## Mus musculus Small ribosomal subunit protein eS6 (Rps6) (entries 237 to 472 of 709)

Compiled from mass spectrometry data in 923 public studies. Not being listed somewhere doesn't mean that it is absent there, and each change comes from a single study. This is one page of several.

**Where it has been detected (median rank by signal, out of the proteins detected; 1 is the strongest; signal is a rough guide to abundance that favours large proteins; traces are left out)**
• PMJ2-R cells  #150 of 370 (1 study)
• liver sinusoidal endothelial cells  #620 of 6500 (1 study)
• alveolar type 2 cells  #470 of 3700 (1 study)
• glomeruli  #780 of 9700 (1 study)
• mesangial cells  #460 of 3500 (1 study)
• activated T cells  #380 of 2300 (1 study)
• intestinal smooth muscle  #250 of 960 (1 study)
• MC3T3 cells  #170 of 480 (1 study)
• primary hepatocytes  #560 of 4900 (2 studies, 300 to 810)
• skeletal muscle  #460 of 3300 (15 studies, middle half 360 to 740)
• cardiomyocytes  #500 of 3900 (2 studies)
• muscle  #470 of 3500 (2 studies, 440 to 500)
• gonadal adipose tissue  #650 of 6400 (1 study)
• trachea  #290 of 1300 (1 study)
• ovary  #680 of 6900 (2 studies, 570 to 800)
• Th2 cells  #700 of 7200 (2 studies, 420 to 970)
• full-grown oocytes  #470 of 3200 (2 studies, 260 to 680)
• humerus  #130 of 240 (1 study)
• dentate gyrus granule cell layer  #520 of 3700 (1 study)
• kidney  #610 of 5100 (26 studies, middle half 390 to 890)
• dendritic cells  #200 of 560 (1 study)
• intestine  #670 of 6000 (4 studies, 300 to 760)
• alveolar macrophages  #540 of 4000 (1 study)
• saliva  #450 of 2700 (1 study)
• MII oocytes  #540 of 3800 (4 studies, 380 to 1400)
• cecum  #580 of 4200 (1 study)
• brown adipose tissue  #580 of 4300 (11 studies, middle half 520 to 730)
• epididymal white adipose tissue  #640 of 4800 (5 studies, 240 to 1500)
• cortical projection neurons  #350 of 1400 (1 study)
• activated CD4+ T cells  #630 of 4600 (2 studies, 520 to 750)
• MH22a cells  #740 of 6300 (1 study)
• liver-recruited macrophages  #640 of 4600 (1 study)
• dentate gyrus  #590 of 3800 (2 studies, 430 to 740)
• circle of Willis  #610 of 4000 (1 study)
• spleen T cells  #570 of 3300 (1 study)
• cortical astrocytes  #610 of 3900 (2 studies, 420 to 810)
• skeletal muscle fibers  #380 of 1500 (3 studies, 340 to 1300)
• cortical thymic epithelial cells  #540 of 2900 (1 study)
• morula  #580 of 3300 (3 studies, 210 to 910)
• oocytes  #460 of 2000 (7 studies, 290 to 540)
• periodontal ligament  #230 of 500 (1 study)
• prefrontal cortex  #780 of 5600 (4 studies, 590 to 1100)
• podocytes  #790 of 5500 (2 studies, 480 to 1100)
• blood plasma  #530 of 2400 (1 study)
• 4-cell embryo  #650 of 3600 (2 studies, 580 to 720)
• suprachiasmatic nucleus  #420 of 1500 (1 study)
• ear dermis  #480 of 2000 (1 study)
• hypothalamus  #680 of 3900 (9 studies, middle half 600 to 880)
• germinal vesicle oocytes  #670 of 3800 (2 studies, 300 to 1000)
• brainstem  #780 of 5000 (2 studies, 250 to 1300)
• cone photoreceptors  #370 of 1100 (1 study)
• spinal cord  #640 of 3300 (6 studies, 250 to 1000)
• brain endothelial cells  #740 of 4300 (5 studies, 650 to 1000)
• motor cortex  #510 of 2100 (1 study)
• kidney (Mus musculus with Mouse kidney parvovirus)  #520 of 2100 (1 study)
• blood myeloid cells  #900 of 6000 (1 study)
• cornea (Mus musculus with Homo sapiens)  #330 of 830 (1 study)
• liver endothelial cells  #740 of 4100 (1 study)
• heart  #690 of 3500 (34 studies, middle half 570 to 800)
• cerebral cortex  #790 of 4500 (15 studies, middle half 640 to 1100)
• cortical cultures  #610 of 2700 (2 studies, 430 to 790)
• late 1-cell embryo  #860 of 5200 (2 studies, 360 to 1400)
• striatum  #840 of 4900 (10 studies, middle half 500 to 1000)
• synovial fluid  #540 of 2000 (1 study)
• flexor digitorum brevis muscle  #510 of 1700 (1 study)
• hepatocellular carcinoma tumor  #420 of 1100 (1 study)
• aortic root  #620 of 2400 (1 study)
• visceral adipose tissue  #1000 of 6300 (2 studies, 660 to 1400)
• middle cerebral artery  #420 of 1100 (1 study)
• Th17 cells  #880 of 4600 (2 studies, 120 to 1600)
• cortical cultures (Mus musculus with Human alphaherpesvirus 1)  #840 of 4100 (1 study)
• brain  #930 of 5000 (44 studies, middle half 650 to 1200)
• soleus muscle  #860 of 4200 (7 studies, 320 to 1500)
• cortex  #880 of 4200 (3 studies, 670 to 4200)
• lung neutrophils  #870 of 4000 (2 studies, 600 to 1100)
• intestinal dendritic cells  #330 of 580 (1 study)
• cornea  #440 of 1000 (2 studies, 290 to 580)
• quadriceps muscle  #770 of 3100 (3 studies, 310 to 1400)
• aorta  #750 of 2800 (6 studies, 95 to 1200)
• brain interstitial fluid  #320 of 510 (1 study)
• thalamus  #1300 of 8800 (1 study)
• hippocampus  #910 of 4100 (42 studies, middle half 700 to 1200)
• back skin dermis  #640 of 1900 (1 study)
• peritoneal mast cells  #1000 of 4700 (1 study)
• 1-cell embryo  #740 of 2500 (1 study)
• gastrocnemius muscle  #830 of 3100 (6 studies, 290 to 1100)
• TtT/GF cells  #670 of 2000 (1 study)
• tear fluid  #550 of 1300 (2 studies, 460 to 640)
• triceps brachii muscle  #690 of 2000 (1 study)
• late 2-cell embryo  #1100 of 5200 (2 studies, 570 to 1700)
• heart left ventricle  #820 of 2900 (7 studies, 240 to 1000)
• hippocampal slice culture  #660 of 1800 (1 study)
• ventral tegmental area  #910 of 3200 (1 study)
• nucleus accumbens  #960 of 3600 (2 studies, 850 to 1100)
• tendon  #760 of 2300 (3 studies, 58 to 1400)
• urine  #760 of 2000 (1 study)
• tibialis anterior muscle  #770 of 2000 (3 studies, 280 to 1000)
• muscle-tendon junction  #1000 of 3400 (1 study)
• subcutaneous adipose tissue  #1400 of 6200 (2 studies, 1300 to 1400)
• lung fibroblasts  #1500 of 7100 (1 study)
• mixed forebrain culture  #1000 of 3300 (1 study)
• dorsal root ganglion macrophages  #780 of 1900 (1 study)
• rod photoreceptors  #600 of 1100 (1 study)
• sperm  #1200 of 4200 (3 studies, 810 to 2000)
• activated splenocytes  #1300 of 5000 (1 study)
• 2-cell embryo  #910 of 2200 (1 study)
• astrocytes  #1600 of 6800 (2 studies, 1200 to 2000)
• metaphase II oocytes  #790 of 1600 (1 study)
• small mesenteric artery  #640 of 1100 (1 study)
• cortico-hippocampal neurons  #1200 of 3800 (1 study)
• superior mesenteric artery  #980 of 2400 (1 study)
• cochlea  #770 of 1300 (1 study)
• cerebrospinal fluid  #990 of 2000 (2 studies, 960 to 1000)
• renal proximal tubule cells  #1000 of 2000 (1 study)
• type II pneumocytes  #900 of 1600 (1 study)
• rectus femoris muscle  #1200 of 2700 (1 study)
• oocytes and preimplantation embryos  #1300 of 2600 (1 study)
• heart infarct border zone  #1300 of 2900 (1 study)
• peripheral nerve  #1400 of 2900 (1 study)
• colon (Mus musculus with Citrobacter rodentium)  #1900 of 4700 (1 study)
• medial prefrontal cortex  #1400 of 2400 (1 study)
• skin fibroblasts  #2200 of 5400 (1 study)
• corpus callosum  #2200 of 5100 (2 studies, 1300 to 3100)

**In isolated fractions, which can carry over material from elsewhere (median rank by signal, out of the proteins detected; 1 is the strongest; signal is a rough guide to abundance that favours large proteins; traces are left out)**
• embryonic stem cells, ribosome-associated proteins  #7 of 730 (1 study)
• pluripotent stem cells, chromatin  #44 of 5600 (1 study)
• macrophages, ribosomes  #26 of 1400 (1 study)
• induced regulatory T cells, cell surface  #38 of 2400 (1 study)
• embryonic tissues, ribosomes  #19 of 570 (1 study)
• forebrain, ribosome-enriched fraction  #16 of 400 (1 study)
• embryonic stem cells, mitotic chromosomes  #50 of 3100 (1 study)
• hepatic stellate cells, cytosol  #53 of 3100 (1 study)
• neocortex, polysomes  #42 of 2000 (1 study)
• small intestinal epithelial cells, cytosol  #70 of 4900 (1 study)
• bone marrow, cytoplasm  #90 of 7300 (1 study)
• mesothelial cells, cytosol  #75 of 4200 (1 study)
• embryonic stem cells, ribosome pellet  #32 of 730 (1 study)
• thymus, ribosomes  #18 of 230 (1 study)
• C2C12 cells, cytoplasm  #100 of 6900 (1 study)
• frontal cortex, synaptosomes  #68 of 3000 (1 study)
• embryonic stem cells, acid-extracted histones  #45 of 1200 (1 study)
• stem cells, chromatin  #89 of 4300 (1 study)
• neocortex, 80S ribosomes  #70 of 2200 (1 study)
• GT1-7 cells, mitochondria  #92 of 3400 (1 study)
• cancer-associated fibroblasts, culture medium  #96 of 3400 (1 study)
• RAW264.7 osteoclast-like cells, extracellular vesicles  #44 of 610 (1 study)
• RAW264.7 cells, exosomes  #51 of 790 (1 study)
• Neuro-2a cells, soluble fraction  #68 of 1300 (1 study)
• leptotene/zygotene spermatocytes, chromatin  #81 of 1700 (1 study)
• pachytene/diplotene/diakinesis spermatocytes, chromatin  #91 of 2000 (1 study)
• small intestinal epithelial cells, membranes  #160 of 6400 (1 study)
• bone marrow c-Kit+ cells, culture medium  #66 of 1000 (1 study)
• kidney, ribosomes  #37 of 310 (1 study)
• mesothelial cells, membranes  #160 of 6000 (1 study)
• hepatic stellate cells, membranes  #140 of 3900 (1 study)
• liver, ribosomes  #37 of 280 (1 study)
• cytotoxic T cells, culture medium  #74 of 1000 (1 study)
• testis, 80S ribosomes  #87 of 1400 (1 study)
• bone marrow-derived dendritic cells, phagosomes  #110 of 2300 (1 study)
• Engelbreth-Holm-Swarm sarcoma, extracellular matrix  #96 of 1600 (1 study)
• MC3T3-E1 cells, matrix vesicles  #98 of 1600 (1 study)
• cortical neuron soma, soma  #190 of 5800 (1 study)
• splenic dendritic cells, intracellular compartment  #94 of 1500 (1 study)
• embryonic stem cells, cytosol  #140 of 3300 (1 study)
• lens, membranes  #46 of 330 (1 study)
• GT1-7 cells, light organelle pellet  #150 of 3500 (1 study)
• pancreas, extracellular matrix-enriched fraction  #93 of 1200 (1 study)
• C2C12 cells, nucleus  #220 of 5800 (1 study)
• liver, nuclear extract  #230 of 6500 (1 study)
• heart, decellularized extracellular matrix  #160 of 2600 (1 study)
• bone marrow, membranes  #290 of 8500 (1 study)
• J774 macrophages, light membranes  #180 of 3100 (1 study)
• embryonic stem cells, chromatin  #200 of 3400 (6 studies, 59 to 990)
• brain, ribosomes  #64 of 340 (1 study)
• inferior colliculus, synaptosome-enriched P2 fraction  #240 of 4700 (1 study)
• cerebral cortex, cytosol  #320 of 8200 (1 study)
• bone marrow neutrophils, neutrophil extracellular traps  #240 of 4600 (1 study)
• retina, membranes  #230 of 4200 (1 study)
• B16-F10 cells, protein aggregates  #140 of 1400 (1 study)
• E0771 LM2 cells, plasma membrane  #220 of 3300 (1 study)
• pancreas, soluble fraction  #240 of 4000 (1 study)
• skeletal muscle, insoluble fraction  #170 of 1800 (1 study)
• RAW264.7 cells, extracellular vesicles  #140 of 930 (1 study)
• K7M2 cells, extracellular vesicles  #120 of 700 (1 study)
• embryonic stem cells, nucleus  #300 of 4200 (3 studies, 81 to 490)
• liver, cytoplasm  #380 of 6600 (1 study)
• bone marrow neutrophils, neutrophil extracellular traps (Mus musculus with SFTS virus)  #310 of 4200 (1 study)
• adipocytes, extracellular vesicles  #200 of 1800 (1 study)
• embryonic fibroblasts, membranes  #300 of 3700 (1 study)
• iKras PDAC cells, OOPS organic phase  #260 of 2600 (1 study)
• C2C12 myotubes, culture medium  #180 of 1200 (1 study)
• Matrigel, extracellular matrix  #110 of 460 (1 study)
• splenic dendritic cells, plasma membrane  #190 of 1400 (1 study)
• hippocampus, cytosol  #450 of 7800 (1 study)
• tail tendon, soluble fraction  #260 of 2600 (1 study)
• liver, membranes  #300 of 3500 (1 study)
• liver, post-nuclear supernatant  #320 of 3800 (1 study)
• brain, nucleus  #290 of 3100 (1 study)
• iKras PDAC cells, RNA-bound proteins (OOPS interface)  #240 of 2200 (1 study)
• primary hepatocytes, culture medium  #280 of 2900 (1 study)
• brain, pericentric heterochromatin  #280 of 2800 (1 study)
• cortical neurons, membranes  #240 of 1900 (1 study)
• liver, pericentric heterochromatin  #250 of 2100 (1 study)
• 4T1 cells, extracellular vesicles  #180 of 1100 (1 study)
• retina outer nuclear layer, outer nuclear layer  #310 of 3200 (1 study)
• liver, nucleus  #290 of 2800 (1 study)
• Neuro-2a cells, insoluble fraction  #160 of 800 (1 study)
• spleen, integral membranes  #280 of 2200 (1 study)
• SCLC cells, extracellular vesicles  #280 of 2300 (1 study)
• prostate dorsolateral lobe, extracellular matrix  #200 of 1200 (1 study)
• retina photoreceptor segments, photoreceptor segments  #340 of 3000 (1 study)
• liver, mitochondria  #290 of 2200 (3 studies, 130 to 410)
• dermal microvascular endothelial cells, extracellular vesicles  #370 of 3300 (1 study)
• lung, nuclear extract  #550 of 7400 (1 study)
• MIN6 cells, extracellular vesicles  #220 of 1100 (1 study)
• cultured cancer cell lines, extracellular vesicles  #260 of 1400 (1 study)
• brain, extracellular vesicles  #330 of 2300 (2 studies, 70 to 600)
• brown adipocytes, mitochondria  #400 of 3200 (1 study)
• epiblast stem cells, chromatin  #440 of 4000 (1 study)
• gonadal white adipocytes, culture medium  #620 of 6900 (1 study)
• brain endothelial cells, extracellular vesicles  #540 of 4900 (1 study)
• embryonic fibroblasts, cytoplasm  #340 of 2000 (1 study)
• skeletal muscle, soluble fraction  #430 of 3100 (1 study)
• B16-F1 cells, extracellular vesicles  #300 of 1500 (1 study)
• embryonic stem cells, nuclear extract  #460 of 3200 (2 studies, 440 to 470)
• hippocampus, soluble fraction  #310 of 1500 (1 study)
• kidney, nuclear extract  #690 of 7200 (1 study)
• T-cell blasts, T-cell immunological synaptosomes  #470 of 3300 (1 study)
• T-cell blasts, exosomes  #460 of 3100 (1 study)
• tail tendon, high salt/SDS extract  #280 of 1100 (1 study)
• cytotoxic T cells, extracellular vesicles  #320 of 1500 (1 study)
• hepatocytes, culture medium  #300 of 1400 (1 study)
• 3T3-J2 fibroblasts, culture medium  #280 of 1100 (1 study)
• embryonic fibroblasts, chromatin gradient fraction 2  #380 of 1900 (1 study)
• primary hepatocytes, insoluble fraction  #410 of 2200 (1 study)
• hippocampus, synaptosomes  #490 of 3100 (3 studies, 260 to 690)
• brown adipose tissue, mitochondria  #590 of 4300 (1 study)